# Q19LH2 (Alpha-2 globin) in Sparus aurata

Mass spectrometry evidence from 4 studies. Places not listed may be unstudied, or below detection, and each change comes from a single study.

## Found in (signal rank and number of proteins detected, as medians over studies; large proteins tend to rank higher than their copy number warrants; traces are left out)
- liver [#18 of 930 (2 studies, 12 to 23)]
- skin mucus [#130 of 3000 (1 study)]

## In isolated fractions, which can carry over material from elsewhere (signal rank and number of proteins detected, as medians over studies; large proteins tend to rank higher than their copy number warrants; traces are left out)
- blood plasma, depleted of abundant proteins [#51 of 210 (1 study)]
- blood plasma, depleted of abundant proteins (Sparus aurata with Sparicotyle chrysophrii) [#57 of 210 (1 study)]